# Sus scrofa SLC29A1 (Equilibrative nucleoside transporter 1 isoform 2) [A0A287B8K5]

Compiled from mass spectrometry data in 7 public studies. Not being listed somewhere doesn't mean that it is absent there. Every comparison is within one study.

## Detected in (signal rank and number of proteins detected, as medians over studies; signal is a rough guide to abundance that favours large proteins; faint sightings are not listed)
anterior pituitary cells; rank 2200 of 6400 (1 study)
granulosa cells; rank 2000 of 3100 (1 study)
endometrium; rank 2700 of 5100 (1 study)
liver; rank 3100 of 5600 (1 study)
pancreatic ductal organoids; rank 4200 of 8300 (1 study)
pituitary gland; rank 3700 of 6400 (1 study)

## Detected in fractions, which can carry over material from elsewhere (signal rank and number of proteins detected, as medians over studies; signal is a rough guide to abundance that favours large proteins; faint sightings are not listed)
milk, extracellular vesicles; rank 70 of 280 (1 study)

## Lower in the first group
liver of 3-day-old wild-type piglets; born to hyperglycemic mothers vs born to normoglycemic mothers: 2x (n=9)